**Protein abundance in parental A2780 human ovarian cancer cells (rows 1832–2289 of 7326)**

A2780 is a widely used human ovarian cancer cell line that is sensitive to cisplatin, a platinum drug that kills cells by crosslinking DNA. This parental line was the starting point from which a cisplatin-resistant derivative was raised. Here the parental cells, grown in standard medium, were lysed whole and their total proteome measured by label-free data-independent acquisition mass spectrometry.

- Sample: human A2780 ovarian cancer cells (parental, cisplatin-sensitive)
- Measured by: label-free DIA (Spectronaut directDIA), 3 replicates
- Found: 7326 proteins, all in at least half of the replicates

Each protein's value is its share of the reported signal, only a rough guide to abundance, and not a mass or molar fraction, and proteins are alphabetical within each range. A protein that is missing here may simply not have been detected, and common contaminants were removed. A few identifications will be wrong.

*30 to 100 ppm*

| Symbol | Protein name |
| --- | --- |
| AAGAB | Alpha- and gamma-adaptin-binding protein p34 |
| ABCD3 | ATP-binding cassette sub-family D member 3 |
| ABCF1 | ATP-binding cassette sub-family F member 1 |
| ABI2 | Abl interactor 2 |
| ABRACL | Costars family protein ABRACL |
| ACAD9 | Complex I assembly factor ACAD9, mitochondrial |
| ACADVL | Very long-chain specific acyl-CoA dehydrogenase, mitochondrial |
| ACAT2 | Acetyl-CoA acetyltransferase, cytosolic |
| ACOT9 | Acyl-coenzyme A thioesterase 9, mitochondrial |
| ADNP | Activity-dependent neuroprotector homeobox protein |
| ADPGK | ADP-dependent glucokinase |
| AFG2B | ATPase family gene 2 protein homolog B |
| AFG3L2 | Mitochondrial inner membrane m-AAA protease component AFG3L2 |
| AGFG1 | Arf-GAP domain and FG repeat-containing protein 1 |
| AIDA | Axin interactor, dorsalization-associated protein |
| ALDH16A1 | Aldehyde dehydrogenase family 16 member A1 |
| ANKHD1 | Ankyrin repeat and KH domain-containing protein 1 |
| AP1S1 | AP-1 complex subunit sigma-1A |
| AP2S1 | AP-2 complex subunit sigma |
| AP3M1 | AP-3 complex subunit mu-1 |
| APMAP | Adipocyte plasma membrane-associated protein |
| ARAP1 | Arf-GAP with Rho-GAP domain, ANK repeat and PH domain-containing protein 1 |
| ARFGAP1 | ADP-ribosylation factor GTPase-activating protein 1 |
| ARFGAP2 | ADP-ribosylation factor GTPase-activating protein 2 |
| ARID3A | AT-rich interactive domain-containing protein 3A |
| ARL1 | ADP-ribosylation factor-like protein 1 |
| ASMTL | Probable bifunctional dTTP/UTP pyrophosphatase/methyltransferase protein |
| ATF1 | Cyclic AMP-dependent transcription factor ATF-1 |
| ATP1B3 | Sodium/potassium-transporting ATPase subunit beta-3 |
| ATP5MK | ATP synthase F(0) complex subunit k, mitochondrial |
| ATP6V1G1 | V-type proton ATPase subunit G 1 |
| ATXN2 | Ataxin-2 |
| B2M | Beta-2-microglobulin |
| BABAM1 | BRISC and BRCA1-A complex member 1 |
| BAG3 | BAG family molecular chaperone regulator 3 |
| BCAS2 | Pre-mRNA-splicing factor SPF27 |
| BIN1 | Myc box-dependent-interacting protein 1 |
| BMS1 | Ribosome biogenesis protein BMS1 homolog |
| BRD3 | Bromodomain-containing protein 3 |
| BRK1 | Protein BRICK1 |
| BROX | BRO1 domain-containing protein BROX |
| C12orf57 | Protein C10 |
| CA2 | Carbonic anhydrase 2 |
| CAPN2 | Calpain-2 catalytic subunit |
| CBLL1 | E3 ubiquitin-protein ligase Hakai |
| CCDC50 | Coiled-coil domain-containing protein 50 |
| CCS | Copper chaperone for superoxide dismutase |
| CD81 | CD81 antigen |
| CDC42 | Cell division control protein 42 homolog |
| CDK4 | Cyclin-dependent kinase 4 |
| CDK5 | Cyclin-dependent kinase 5 |
| CDK7 | Cyclin-dependent kinase 7 |
| CEBPZ | CCAAT/enhancer-binding protein zeta |
| CENPV | Centromere protein V |
| CHAF1B | Chromatin assembly factor 1 subunit B |
| CHAMP1 | Chromosome alignment-maintaining phosphoprotein 1 |
| CHCHD3 | MICOS complex subunit MIC19 |
| CHD3 | Chromodomain-helicase-DNA-binding protein 3 |
| CHID1 | Chitinase domain-containing protein 1 |
| CHMP4A | Charged multivesicular body protein 4a |
| CHTOP | Chromatin target of PRMT1 protein |
| CIRBP | Cold-inducible RNA-binding protein |
| CKS1B | Cyclin-dependent kinases regulatory subunit 1 |
| CLASP2 | CLIP-associating protein 2 |
| CMC1 | COX assembly mitochondrial protein homolog |
| CMC2 | COX assembly mitochondrial protein 2 homolog |
| CNOT9 | CCR4-NOT transcription complex subunit 9 |
| COA7 | Cytochrome c oxidase assembly factor 7 |
| COG8 | Conserved oligomeric Golgi complex subunit 8 |
| COIL | Coilin |
| COPS5 | COP9 signalosome complex subunit 5 |
| CORO1A | Coronin-1A |
| COX6C | Cytochrome c oxidase subunit 6C |
| CPSF4 | Cleavage and polyadenylation specificity factor subunit 4 |
| CPT2 | Carnitine O-palmitoyltransferase 2, mitochondrial |
| CREG1 | Protein CREG1 |
| CSNK1A1 | Casein kinase I isoform alpha |
| CUL4A | Cullin-4A |
| CUL5 | Cullin-5 |
| CWC15 | Spliceosome-associated protein CWC15 homolog |
| DCK | Deoxycytidine kinase |
| DCUN1D1 | DCN1-like protein 1 |
| DDAH2 | Putative hydrolase DDAH2 |
| DDX20 | Probable ATP-dependent RNA helicase DDX20 |
| DDX41 | Probable ATP-dependent RNA helicase DDX41 |
| DECR1 | 2,4-dienoyl-CoA reductase [(3E)-enoyl-CoA-producing], mitochondrial |
| DHX16 | Pre-mRNA-splicing factor ATP-dependent RNA helicase DHX16 |
| DICER1 | Endoribonuclease Dicer |
| DIMT1 | Dimethyladenosine transferase |
| DIS3 | Exosome complex exonuclease RRP44 |
| DIS3L2 | DIS3-like exonuclease 2 |
| DKC1 | H/ACA ribonucleoprotein complex subunit DKC1 |
| DMD | Dystrophin |
| DNAJC3 | DnaJ homolog subfamily C member 3 |
| DNTTIP2 | Deoxynucleotidyltransferase terminal-interacting protein 2 |
| DOHH | Deoxyhypusine hydroxylase |
| DUSP12 | Dual specificity protein phosphatase 12 |
| DUSP3 | Dual specificity protein phosphatase 3 |
| DYNC1I2 | Cytoplasmic dynein 1 intermediate chain 2 |
| DYNC1LI1 | Cytoplasmic dynein 1 light intermediate chain 1 |
| DYNC1LI2 | Cytoplasmic dynein 1 light intermediate chain 2 |
| DYNLT1 | Dynein light chain Tctex-type 1 |
| EDEM3 | ER degradation-enhancing alpha-mannosidase-like protein 3 |
| EED | Polycomb protein EED |
| EIF2B1 | Translation initiation factor eIF2B subunit alpha |
| EIF2D | Eukaryotic translation initiation factor 2D |
| ELP1 | Elongator complex protein 1 |
| EML4 | Echinoderm microtubule-associated protein-like 4 |
| ENOPH1 | Enolase-phosphatase E1 |
| EPB41L2 | Band 4.1-like protein 2 |
| EPS15 | Epidermal growth factor receptor substrate 15 |
| ERAL1 | GTPase Era, mitochondrial |
| ERLIN2 | Erlin-2 |
| EXOSC10 | Exosome complex component 10 |
| EXOSC5 | Exosome complex component RRP46 |
| EXOSC7 | Exosome complex component RRP42 |
| EXOSC8 | Exosome complex component RRP43 |
| FAH | Fumarylacetoacetase |
| FAM217B | Protein FAM217B |
| FANCD2 | Fanconi anemia group D2 protein |
| FBXO2 | F-box only protein 2 |
| FGFR2 | Fibroblast growth factor receptor 2 |
| FKBP8 | Peptidyl-prolyl cis-trans isomerase FKBP8 |
| FNBP4 | Formin-binding protein 4 |
| FTSJ3 | pre-rRNA 2'-O-ribose RNA methyltransferase FTSJ3 |
| FXN | Frataxin, mitochondrial |
| GALE | UDP-glucose 4-epimerase |
| GBE1 | 1,4-alpha-glucan-branching enzyme |
| GDPGP1 | GDP-D-glucose phosphorylase 1 |
| GGA2 | ADP-ribosylation factor-binding protein GGA2 |
| GLB1 | Beta-galactosidase |
| GLS | Glutaminase kidney isoform, mitochondrial |
| GMPPA | Mannose-1-phosphate guanylyltransferase regulatory subunit alpha |
| GMPR2 | GMP reductase 2 |
| GNL1 | Guanine nucleotide-binding protein-like 1 |
| GNL2 | Nucleolar GTP-binding protein 2 |
| GON7 | EKC/KEOPS complex subunit GON7 |
| GORASP2 | Golgi reassembly-stacking protein 2 |
| GSK3A | Glycogen synthase kinase-3 alpha |
| GSTM2 | Glutathione S-transferase Mu 2 |
| GTF2B | Transcription initiation factor IIB |
| GTF2E1 | General transcription factor IIE subunit 1 |
| GTF2F2 | General transcription factor IIF subunit 2 |
| GTF3C2 | General transcription factor 3C polypeptide 2 |
| GTF3C3 | General transcription factor 3C polypeptide 3 |
| GTF3C4 | General transcription factor 3C polypeptide 4 |
| GUK1 | Guanylate kinase |
| GYS1 | Glycogen [starch] synthase, muscle |
| H1-10 | Histone H1.10 |
| H2AC20/H2AC18 | Histone H2A type 2-C |
| HAX1 | HCLS1-associated protein X-1 |
| HDAC2 | Histone deacetylase 2 |
| HGF | Hepatocyte growth factor |
| HGH1 | Protein HGH1 homolog |
| HMBS | Porphobilinogen deaminase |
| HMGCS1 | Hydroxymethylglutaryl-CoA synthase, cytoplasmic |
| HMGN1 | Non-histone chromosomal protein HMG-14 |
| HP1BP3 | Heterochromatin protein 1-binding protein 3 |
| HPS5 | BLOC-2 complex member HPS5 |
| HSD17B11 | Estradiol 17-beta-dehydrogenase 11 |
| HSDL2 | Hydroxysteroid dehydrogenase-like protein 2 |
| IDH3B | Isocitrate dehydrogenase [NAD] subunit beta, mitochondrial |
| IFI35 | Interferon-induced 35 kDa protein |
| IFIT3 | Interferon-induced protein with tetratricopeptide repeats 3 |
| IFITM3 | Interferon-induced transmembrane protein 3 |
| IGF2R | Cation-independent mannose-6-phosphate receptor |
| ILK | Scaffold protein ILK |
| INPPL1 | Phosphatidylinositol 3,4,5-trisphosphate 5-phosphatase 2 |
| INTS11 | Integrator complex subunit 11 |
| IQGAP1 | Ras GTPase-activating-like protein IQGAP1 |
| IRF2BP2 | Interferon regulatory factor 2-binding protein 2 |
| ITSN1 | Intersectin-1 |
| IVD | Isovaleryl-CoA dehydrogenase, mitochondrial |
| KIF21A | Kinesin-like protein KIF21A |
| LACTB2 | Endoribonuclease LACTB2 |
| LAGE3 | EKC/KEOPS complex subunit LAGE3 |
| LAMB2 | Laminin subunit beta-2 |
| LAMC1 | Laminin subunit gamma-1 |
| LAMP2 | Lysosome-associated membrane glycoprotein 2 |
| LAMTOR3 | Ragulator complex protein LAMTOR3 |
| LANCL1 | Glutathione S-transferase LANCL1 |
| LCMT1 | Leucine carboxyl methyltransferase 1 |
| LEO1 | RNA polymerase-associated protein LEO1 |
| LETM1 | Mitochondrial proton/calcium exchanger protein |
| LIMS1 | LIM and senescent cell antigen-like-containing domain protein 1 |
| LIN28B | Protein lin-28 homolog B |
| LPP | Lipoma-preferred partner |
| LSG1 | Large subunit GTPase 1 homolog |
| LYPLA2 | Acyl-protein thioesterase 2 |
| LYRM7 | Complex III assembly factor LYRM7 |
| LZIC | Protein LZIC |
| M6PR | Cation-dependent mannose-6-phosphate receptor |
| MACF1 | Microtubule-actin cross-linking factor 1, isoforms 1/2/3/4/5 |
| MAK16 | Protein MAK16 homolog |
| MAP1B | Microtubule-associated protein 1B |
| MAP4K5 | Mitogen-activated protein kinase kinase kinase kinase 5 |
| MAPK8 | Mitogen-activated protein kinase 8 |
| MAPK9 | Mitogen-activated protein kinase 9 |
| MAPRE3 | Microtubule-associated protein RP/EB family member 3 |
| MBNL1 | Muscleblind-like protein 1 |
| MCTS1 | Malignant T-cell-amplified sequence 1 |
| MEA1 | Male-enhanced antigen 1 |
| MEIS1 | Homeobox protein Meis1 |
| MEMO1 | Protein MEMO1 |
| METTL13 | eEF1A lysine and N-terminal methyltransferase |
| MGME1 | Mitochondrial genome maintenance exonuclease 1 |
| MIPEP | Mitochondrial intermediate peptidase |
| MMS19 | MMS19 nucleotide excision repair protein homolog |
| MOB4 | MOB-like protein phocein |
| MPHOSPH10 | U3 small nucleolar ribonucleoprotein protein MPP10 |
| MRE11 | Double-strand break repair protein MRE11 |
| MRPL15 | Large ribosomal subunit protein uL15m |
| MRPL16 | Large ribosomal subunit protein uL16m |
| MRPL2 | Large ribosomal subunit protein uL2m |
| MRPL39 | Large ribosomal subunit protein mL39 |
| MRPL44 | Large ribosomal subunit protein mL44 |
| MRPL46 | Large ribosomal subunit protein mL46 |
| MRPL58 | Large ribosomal subunit protein mL62 |
| MRPS17 | Small ribosomal subunit protein uS17m |
| MRPS18B | Small ribosomal subunit protein mS40 |
| MRPS22 | Small ribosomal subunit protein mS22 |
| MRPS30 | Large ribosomal subunit protein mL65 |
| MSRB3 | Methionine-R-sulfoxide reductase B3 |
| MT-ATP8 | ATP synthase F(0) complex subunit 8 |
| MTX1 | Metaxin-1 |
| MYCBP | c-Myc-binding protein |
| NAA25 | N-alpha-acetyltransferase 25, NatB auxiliary subunit |
| NADK2 | NAD kinase 2, mitochondrial |
| NAGA | Alpha-N-acetylgalactosaminidase |
| NBN | Nibrin |
| NCBP2 | Nuclear cap-binding protein subunit 2 |
| NCK1 | SH2/SH3 adapter protein NCK1 |
| NCOA5 | Nuclear receptor coactivator 5 |
| NDUFA10 | NADH dehydrogenase [ubiquinone] 1 alpha subcomplex subunit 10, mitochondrial |
| NDUFAF3 | NADH dehydrogenase [ubiquinone] 1 alpha subcomplex assembly factor 3 |
| NDUFB11 | NADH dehydrogenase [ubiquinone] 1 beta subcomplex subunit 11, mitochondrial |
| NDUFB4 | NADH dehydrogenase [ubiquinone] 1 beta subcomplex subunit 4 |
| NDUFS5 | NADH dehydrogenase [ubiquinone] iron-sulfur protein 5 |
| NELFB | Negative elongation factor B |
| NELFCD | Negative elongation factor C/D |
| NFATC2IP | NFATC2-interacting protein |
| NFKB2 | Nuclear factor NF-kappa-B p100 subunit |
| NHLRC2 | NHL repeat-containing protein 2 |
| NIF3L1 | NIF3-like protein 1 |
| NIP7 | 60S ribosome subunit biogenesis protein NIP7 homolog |
| NLN | Neurolysin, mitochondrial |
| NOL11 | Nucleolar protein 11 |
| NOL6 | Nucleolar protein 6 |
| NOL7 | U3 small nucleolar RNA-associated protein NOL7 |
| NOL9 | Polynucleotide 5'-hydroxyl-kinase NOL9 |
| NOP16 | Nucleolar protein 16 |
| NOP56 | Nucleolar protein 56 |
| NRAS | GTPase NRas |
| NUCB1 | Nucleobindin-1 |
| NUDCD3 | NudC domain-containing protein 3 |
| NUDT1 | Oxidized purine nucleoside triphosphate hydrolase |
| NUDT16 | U8 snoRNA-decapping enzyme |
| NUDT3 | Diphosphoinositol polyphosphate phosphohydrolase 1 |
| NUFIP2 | FMR1-interacting protein NUFIP2 |
| NUP153 | Nuclear pore complex protein Nup153 |
| NUP160 | Nuclear pore complex protein Nup160 |
| NUP43 | Nucleoporin Nup43 |
| NUP62 | Nuclear pore glycoprotein p62 |
| NUP88 | Nuclear pore complex protein Nup88 |
| NXF1 | Nuclear RNA export factor 1 |
| OGDH | 2-oxoglutarate dehydrogenase complex component E1 |
| OGFOD3 | 2-oxoglutarate and iron-dependent oxygenase domain-containing protein 3 |
| OGFR | Opioid growth factor receptor |
| OGT | UDP-N-acetylglucosamine--peptide N-acetylglucosaminyltransferase 110 kDa subunit |
| OVCA2 | Esterase OVCA2 |
| PALS2 | Protein PALS2 |
| PATL1 | Protein PAT1 homolog 1 |
| PBRM1 | Protein polybromo-1 |
| PCCA | Propionyl-CoA carboxylase alpha chain, mitochondrial |
| PCMT1 | Protein-L-isoaspartate(D-aspartate) O-methyltransferase |
| PCOLCE | Procollagen C-endopeptidase enhancer 1 |
| PCYOX1 | Prenylcysteine oxidase 1 |
| PDLIM5 | PDZ and LIM domain protein 5 |
| PDXK | Pyridoxal kinase |
| PFDN4 | Prefoldin subunit 4 |
| PGM1 | Phosphoglucomutase-1 |
| PGM2 | Phosphopentomutase |
| PICALM | Phosphatidylinositol-binding clathrin assembly protein |
| PIH1D1 | PIH1 domain-containing protein 1 |
| PIK3AP1 | Phosphoinositide 3-kinase adapter protein 1 |
| PLCB3 | 1-phosphatidylinositol 4,5-bisphosphate phosphodiesterase beta-3 |
| PLCG1 | 1-phosphatidylinositol 4,5-bisphosphate phosphodiesterase gamma-1 |
| PLCH1 | 1-phosphatidylinositol 4,5-bisphosphate phosphodiesterase eta-1 |
| PLRG1 | Pleiotropic regulator 1 |
| PML | Protein PML |
| PMM2 | Phosphomannomutase 2 |
| PNISR | Arginine/serine-rich protein PNISR |
| PNKP | Bifunctional polynucleotide phosphatase/kinase |
| PNPO | Pyridoxine-5'-phosphate oxidase |
| POLA2 | DNA polymerase alpha subunit B |
| POLD2 | DNA polymerase delta subunit 2 |
| POLD3 | DNA polymerase delta subunit 3 |
| POLDIP3 | Polymerase delta-interacting protein 3 |
| POLE | DNA polymerase epsilon catalytic subunit A |
| POLR2G | DNA-directed RNA polymerase II subunit RPB7 |
| POLR2I | DNA-directed RNA polymerase II subunit RPB9 |
| POLR2L | DNA-directed RNA polymerases I, II, and III subunit RPABC5 |
| POLR3F | DNA-directed RNA polymerase III subunit RPC6 |
| PPHLN1 | Periphilin-1 |
| PPIE | Peptidyl-prolyl cis-trans isomerase E |
| PPIL3 | Peptidyl-prolyl cis-trans isomerase-like 3 |
| PPL | Periplakin |
| PPM1A | Protein phosphatase 1A |
| PPP2R5D | Serine/threonine-protein phosphatase 2A 56 kDa regulatory subunit delta isoform |
| PPP4R1 | Serine/threonine-protein phosphatase 4 regulatory subunit 1 |
| PPP4R2 | Serine/threonine-protein phosphatase 4 regulatory subunit 2 |
| PPP4R3A | Serine/threonine-protein phosphatase 4 regulatory subunit 3A |
| PPP6C | Serine/threonine-protein phosphatase 6 catalytic subunit |
| PRCC | Proline-rich protein PRCC |
| PRKAR2B | cAMP-dependent protein kinase type II-beta regulatory subunit |
| PRPF3 | U4/U6 small nuclear ribonucleoprotein Prp3 |
| PRPF38B | Pre-mRNA-splicing factor 38B |
| PRRC1 | Protein PRRC1 |
| PRRC2C | Protein PRRC2C |
| PSMG2 | Proteasome assembly chaperone 2 |
| PSMG3 | Proteasome assembly chaperone 3 |
| PTK2 | Focal adhesion kinase 1 |
| PTK7 | Inactive tyrosine-protein kinase 7 |
| PUM3 | Pumilio homolog 3 |
| PYCR3 | Pyrroline-5-carboxylate reductase 3 |
| QKI | KH domain-containing RNA-binding protein QKI |
| QTRT1 | Queuine tRNA-ribosyltransferase catalytic subunit 1 |
| RAB18 | Ras-related protein Rab-18 |
| RAB1A | Ras-related protein Rab-1A |
| RAB3GAP1 | Rab3 GTPase-activating protein catalytic subunit |
| RAB5A | Ras-related protein Rab-5A |
| RABGAP1 | Rab GTPase-activating protein 1 |
| RAD17 | Cell cycle checkpoint protein RAD17 |
| RANBP2 | E3 SUMO-protein ligase RanBP2 |
| RBBP7 | Histone-binding protein RBBP7 |
| RBFOX2 | RNA binding protein fox-1 homolog 2 |
| RBM12B | RNA-binding protein 12B |
| RBM26 | RNA-binding protein 26 |
| RBM27 | RNA-binding protein 27 |
| RBMS1 | RNA-binding motif, single-stranded-interacting protein 1 |
| RBPMS2 | RNA-binding protein with multiple splicing 2 |
| RCL1 | RNA 3'-terminal phosphate cyclase-like protein |
| RCOR3 | REST corepressor 3 |
| RELA | Transcription factor p65 |
| RGPD8 | RANBP2-like and GRIP domain-containing protein 8 |
| RHEB | GTP-binding protein Rheb |
| RIOX1 | Ribosomal oxygenase 1 |
| RNASEH2C | Ribonuclease H2 subunit C |
| RNF214 | RING finger protein 214 |
| RNF220 | E3 ubiquitin-protein ligase RNF220 |
| RNF40 | E3 ubiquitin-protein ligase BRE1B |
| RPIA | Ribose-5-phosphate isomerase |
| RPLP0P6 | Putative ribosomal protein uL10-like |
| RPP40 | Ribonuclease P protein subunit p40 |
| RPS6KA3 | Ribosomal protein S6 kinase alpha-3 |
| RRAGB | Ras-related GTP-binding protein B |
| RRP12 | RRP12-like protein |
| RRP15 | RRP15-like protein |
| RRP1B | Ribosomal RNA processing protein 1 homolog B |
| RTCA | RNA 3'-terminal phosphate cyclase |
| RUFY1 | RUN and FYVE domain-containing protein 1 |
| RXRA | Retinoic acid receptor RXR-alpha |
| SALL4 | Sal-like protein 4 |
| SAP130 | Histone deacetylase complex subunit SAP130 |
| SCAMP4 | Secretory carrier-associated membrane protein 4 |
| SEC11A | Signal peptidase complex catalytic subunit SEC11A |
| SEC23IP | SEC23-interacting protein |
| SEC24A | Protein transport protein Sec24A |
| SEC24B | Protein transport protein Sec24B |
| SEC61G | Protein transport protein Sec61 subunit gamma |
| SENP3 | Sentrin-specific protease 3 |
| SFSWAP | Splicing factor, suppressor of white-apricot homolog |
| SFXN3 | Sideroflexin-3 |
| SHMT1 | Serine hydroxymethyltransferase, cytosolic |
| SIN3A | Paired amphipathic helix protein Sin3a |
| SLC25A1 | Tricarboxylate transport protein, mitochondrial |
| SMAD1 | Mothers against decapentaplegic homolog 1 |
| SMARCC1 | SWI/SNF complex subunit SMARCC1 |
| SNAP29 | Synaptosomal-associated protein 29 |
| SNAPIN | SNARE-associated protein Snapin |
| SNX17 | Sorting nexin-17 |
| SPC24 | Kinetochore protein Spc24 |
| SPC25 | Kinetochore protein Spc25 |
| SPTLC1 | Serine palmitoyltransferase 1 |
| SREK1 | Splicing regulatory glutamine/lysine-rich protein 1 |
| SRP72 | Signal recognition particle subunit SRP72 |
| SRSF5 | Serine/arginine-rich splicing factor 5 |
| STK3 | Serine/threonine-protein kinase 3 |
| STRN3 | Striatin-3 |
| STUB1 | E3 ubiquitin-protein ligase CHIP |
| SUCLG2 | Succinate--CoA ligase [GDP-forming] subunit beta, mitochondrial |
| SUPT5H | Transcription elongation factor SPT5 |
| SYNM | Synemin |
| TBC1D15 | TBC1 domain family member 15 |
| TBCC | Tubulin-specific chaperone C |
| TBL1XR1 | F-box-like/WD repeat-containing protein TBL1XR1 |
| TBPL1 | TATA box-binding protein-like 1 |
| TEX10 | Testis-expressed protein 10 |
| TFB2M | Dimethyladenosine transferase 2, mitochondrial |
| THYN1 | Thymocyte nuclear protein 1 |
| TIMM10 | Mitochondrial import inner membrane translocase subunit Tim10 |
| TJP1 | Tight junction protein 1 |
| TMED7 | Transmembrane emp24 domain-containing protein 7 |
| TMEM11 | Transmembrane protein 11, mitochondrial |
| TMEM33 | Transmembrane protein 33 |
| TMEM70 | Transmembrane protein 70, mitochondrial |
| TNKS1BP1 | 182 kDa tankyrase-1-binding protein |
| TNPO2 | Transportin-2 |
| TOMM20 | Mitochondrial import receptor subunit TOM20 homolog |
| TOMM6 | Mitochondrial import receptor subunit TOM6 homolog |
| TOMM70 | Mitochondrial import receptor subunit TOM70 |
| TOP1 | DNA topoisomerase 1 |
| TPD52 | Tumor protein D52 |
| TRIR | Telomerase RNA component interacting RNase |
| TRNT1 | CCA tRNA nucleotidyltransferase 1, mitochondrial |
| TSEN34 | tRNA-splicing endonuclease subunit Sen34 |
| TSG101 | Tumor susceptibility gene 101 protein |
| TSPAN3 | Tetraspanin-3 |
| TSPO | Translocator protein |
| TXLNA | Alpha-taxilin |
| UAP1 | UDP-N-acetylhexosamine pyrophosphorylase |
| UAP1L1 | UDP-N-acetylhexosamine pyrophosphorylase-like protein 1 |
| UBE2G2 | Ubiquitin-conjugating enzyme E2 G2 |
| UBE2Q1 | Ubiquitin-conjugating enzyme E2 Q1 |
| UBE4B | Ubiquitin conjugation factor E4 B |
| UBL4A | Ubiquitin-like protein 4A |
| UBLCP1 | Ubiquitin-like domain-containing CTD phosphatase 1 |
| UBXN7 | UBX domain-containing protein 7 |
| UFL1 | E3 UFM1-protein ligase 1 |
| UGGT2 | UDP-glucose:glycoprotein glucosyltransferase 2 |
| UHRF1 | E3 ubiquitin-protein ligase UHRF1 |
| UNC45A | Protein unc-45 homolog A |
| UQCRQ | Cytochrome b-c1 complex subunit 8 |
| URGCP | Up-regulator of cell proliferation |
| USP48 | Ubiquitin carboxyl-terminal hydrolase 48 |
| USP9X | Ubiquitin carboxyl-terminal hydrolase 9X |
| VDAC3 | Non-selective voltage-gated ion channel VDAC3 |
| VPS36 | Vacuolar protein-sorting-associated protein 36 |
| VPS52 | Vacuolar protein sorting-associated protein 52 homolog |
| VPS72 | Vacuolar protein sorting-associated protein 72 homolog |
| VRK1 | Serine/threonine-protein kinase VRK1 |
| VTA1 | Vacuolar protein sorting-associated protein VTA1 homolog |
| VWA8 | von Willebrand factor A domain-containing protein 8 |
| WAPL | Wings apart-like protein homolog |
| WASF2 | Actin-binding protein WASF2 |
| WASHC2A | WASH complex subunit 2A |
| WDR3 | WD repeat-containing protein 3 |
| WDR5 | WD repeat-containing protein 5 |
| WDR75 | WD repeat-containing protein 75 |
| WNK1 | Serine/threonine-protein kinase WNK1 |
| XPO4 | Exportin-4 |
| YARS2 | Tyrosine--tRNA ligase, mitochondrial |
| YLPM1 | YLP motif-containing protein 1 |
| YRDC | Threonylcarbamoyl-AMP synthase |
| YY1 | Transcriptional repressor protein YY1 |
| ZC3HC1 | Zinc finger C3HC-type protein 1 |
| ZFR | Zinc finger RNA-binding protein |
| ZNF638 | Zinc finger protein 638 |